## Proto-oncogene tyrosine-protein kinase Src (src) in Danio rerio

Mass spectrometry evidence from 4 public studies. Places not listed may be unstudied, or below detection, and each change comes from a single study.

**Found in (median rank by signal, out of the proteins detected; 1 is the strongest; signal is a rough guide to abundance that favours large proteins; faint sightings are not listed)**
* larva — no. 360 of 6000 (1 study)
* PAC2 cells — no. 2300 of 6400 (1 study)
* embryo — no. 3700 of 7700 (1 study)
* larval trunk — no. 3300 of 5700 (1 study)